**Plasma metabolites of saline-infused conventional and germ-free C57BL/6 mice [1-224 of 674]**

Conventional mice, which carry a gut microbiota, and germ-free mice, which lack one, received saline through implanted osmotic minipumps for four weeks as controls for a study of angiotensin II infusion. Angiotensin II is the main effector hormone of the renin–angiotensin system, and its chronic infusion is a standard way to raise blood pressure in rodents. Blood plasma was collected at the end of the infusion and profiled by untargeted LC-MS/MS metabolomics.

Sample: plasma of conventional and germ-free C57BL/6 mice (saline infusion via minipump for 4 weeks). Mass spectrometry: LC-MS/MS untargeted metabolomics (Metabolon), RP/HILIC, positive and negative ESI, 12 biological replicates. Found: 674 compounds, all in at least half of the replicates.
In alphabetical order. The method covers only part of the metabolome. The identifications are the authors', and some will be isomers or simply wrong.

• 1,5-Anhydroglucitol
• 1-Carboxyethylisoleucine
• 1-Carboxyethylleucine
• 1-Carboxyethylphenylalanine
• 1-Carboxyethyltyrosine
• 1-Carboxyethylvaline
• 1-Methyl-4-imidazoleacetic acid
• 1-Methyladenosine
• 1-Methylhistamine
• 1-Methylhistidine
• 1-Methylinosine
• 1-Methylnicotinamide
• 1-Ribosylimidazoleacetic acid
• 12,13-DiHOME
• 12-HEPE
• 12-HETE
• 13-HODE or 9-HODE
• 14-HDoHE or 17-HDoHE
• 16-Hydroxypalmitic acid
• 2'-Deoxyuridine
• 2'-O-Methylcytidine
• 2'-O-Methyluridine
• 2,3-Dihydroxyisovaleric acid
• 2-Aminoadipic acid
• 2-Aminobutyric acid
• 2-Aminoheptanoic acid
• 2-Aminooctanoic acid
• 2-Aminophenol sulfate
• 2-Butenoylglycine
• 2-Furoylglycine
• 2-Hydroxy-3-methylvaleric acid
• 2-Hydroxyadipic acid
• 2-Hydroxybutyric acid or 2-Hydroxyisobutyric acid
• 2-Hydroxydecanoic acid
• 2-Hydroxyglutaric acid
• 2-Hydroxyisocaproic acid
• 2-Hydroxyisovaleric acid
• 2-Hydroxyoctanoic acid
• 2-Hydroxyoleic acid
• 2-Hydroxypalmitic acid
• 2-Hydroxystearic acid
• 2-Keto-3-deoxygluconic acid
• 2-Methylbutyrylglycine
• 2-Methylcitric acid or Homocitric acid
• 2-Naphthol sulfate
• 2-Oxindole-3-acetic acid
• 2-Oxoadipic acid
• 2-Oxoarginine
• 2-Oxoglutaric acid
• 3,4-Dihydroxyphenylacetic acid sulfate
• 3-(3-Hydroxyphenyl)propionic acid sulfate
• 3-Acetylphenol sulfate
• 3-Hydroxy-2-ethylpropionic acid
• 3-Hydroxy-3-methylglutaric acid
• 3-Hydroxyadipic acid
• 3-Hydroxybutyric acid
• 3-Hydroxybutyrylcarnitine
• 3-Hydroxybutyrylglycine
• 3-Hydroxydecanoic acid
• 3-Hydroxydodecanoic acid
• 3-Hydroxyhexanoic acid
• 3-Hydroxyisobutyric acid
• 3-Hydroxyisovaleric acid
• 3-Hydroxyoctanoic acid
• 3-Hydroxyoleic acid
• 3-Hydroxypropylmercapturic acid
• 3-Hydroxypyridine sulfate
• 3-Hydroxysebacic acid
• 3-Hydroxystearic acid
• 3-Methoxytyrosine
• 3-Methyl-2-oxobutanoic acid
• 3-Methyl-2-oxopentanoic acid
• 3-Methyladipic acid
• 3-Methylcrotonylglycine
• 3-Methylcytidine
• 3-Methylglutaconic acid
• 3-Methylglutaric acid or 2-Methylglutaric acid
• 3-Methylhistidine
• 3-Phenylpropanoic acid
• 3-Ureidopropionic acid
• 4-Acetylphenyl sulfate
• 4-Ethylphenyl sulfate
• 4-Guanidinobutanoic acid
• 4-Hydroxybenzoic acid
• 4-Hydroxycinnamic acid
• 4-Hydroxycinnamic acid sulfate
• 4-Hydroxyhippuric acid
• 4-Hydroxyphenylacetic acid
• 4-Hydroxyphenyllactic acid
• 4-Hydroxyphenylpyruvic acid
• 4-Methyl-2-oxopentanoic acid
• 4-Methylcatechol sulfate
• 4-Pyridoxic acid
• 4-Vinylguaiacol sulfate
• 4-Vinylphenol sulfate
• 5'-Methylthioadenosine
• 5,6-Dihydrouridine
• 5-Aminovaleric acid betaine
• 5-Hydroxyhexanoic acid
• 5-Hydroxylysine
• 5-Methyl-2'-deoxycytidine
• 5-Methylcytidine
• 5-Methylthioribose
• 5-Methyluridine
• 6-Oxopiperidine-2-carboxylic acid
• 7-HOCA
• 7-Ketodeoxycholic acid
• 7-Methylguanine
• 9,10-DiHOME
• Acetylphosphate
• Aconitic acid
• Adenine
• Adenosine
• Adipic acid
• Alanine
• Allantoin
• alpha-Ketoglutaramate
• alpha-Tocopherol
• AMP
• Anserine
• Arabinose
• Arabitol or Xylitol
• Arabonic acid or Xylonic acid
• Arachidonic acid
• Arginine
• Argininic acid
• Argininosuccinic acid
• Asparagine
• Aspartic acid
• Azelaic acid
• Benzoic acid
• beta-Muricholic acid
• beta-Sitosterol
• Betaine
• Betonicine
• Bilirubin
• Biliverdin
• Biopterin
• Butyrylglycine
• C-Glycosyltryptophan
• Caffeic acid sulfate
• Campesterol
• CAR 10:0
• CAR 10:1
• CAR 12:0
• CAR 12:1
• CAR 14:0
• CAR 14:1
• CAR 15:0
• CAR 16:0
• CAR 16:0;OH
• CAR 16:1
• CAR 17:0
• CAR 18:0
• CAR 18:0;DC
• CAR 18:1
• CAR 18:1;DC
• CAR 18:1;OH
• CAR 18:2
• CAR 18:3
• CAR 20:0
• CAR 20:1
• CAR 20:2
• CAR 20:3
• CAR 20:4
• CAR 22:0
• CAR 22:5
• CAR 22:6
• CAR 24:0
• CAR 2:0
• CAR 3:0
• CAR 3:0;DC
• CAR 4:0
• CAR 5:0
• CAR 6:0
• CAR 6:0;DC
• CAR 8:0
• CAR 8:0;DC
• Carboxyethyl-GABA
• Carnitine
• Carnosine
• Carotene diol
• Catechol sulfate
• Cer 18:0;O2/16:0
• Cer 18:1;O2/16:0
• Cer 18:1;O2/18:0
• Cer 18:2;O2/22:0
• Cer 38:1;O2
• Cer 40:2;O2
• Cer 42:3;O2
• Chenodeoxycholic acid
• chiro-Inositol
• Cholest-4-en-3-one
• Cholesterol
• Cholic acid
• Choline
• Cinnamoylglycine
• cis-Urocanic acid
• Citric acid
• Citrulline
• CMP
• CMPF
• Corticosterone
• Creatine
• Creatinine
• Cystathionine
• Cysteine
• Cysteine-glutathione disulfide
• Cysteinylglycine disulfide
• Cystine
• Cytidine
• Cytosine
• Daidzein
• Daidzein 7-O-glucuronide
• Daidzein sulfate
• Deoxycarnitine
• Deoxycholic acid
• Deoxycytidine
• DG 16:0_18:2
• DG 16:0_20:4
• DG 16:1_18:2
• DG 16:1_20:4
• DG 18:0/20:4
• DG 18:0_18:2

The list covers amino acids, acylcarnitines, phospholipids, sphingomyelins and bile acids, including taurine conjugates and muricholic acids, which are typical of mouse bile. It also contains compounds usually made by gut bacteria or from their products, such as indoxyl sulfate, p-cresol sulfate, hippuric acid and imidazolepropionic acid. Because animals with and without a gut microbiota are pooled here, some of these microbially derived compounds may come largely from the conventional mice.